Title: CD630_36670 – Selenium metabolism protein yedf, Clostridioides difficile

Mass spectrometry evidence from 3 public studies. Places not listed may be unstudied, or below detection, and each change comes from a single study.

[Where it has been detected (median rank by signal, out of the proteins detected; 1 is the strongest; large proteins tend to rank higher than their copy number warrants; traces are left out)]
• cultured cells (Clostridioides difficile with Agathobacter rectalis) — rank 190 of 1700 (1 study)
• cultured cells — rank 320 of 1600 (3 studies, 220 to 740)

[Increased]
• co-culture with Agathobacter rectalis vs mono-culture, in Clostridioides difficile 630 grown anaerobically in mGAM medium: 1.8x (n=4)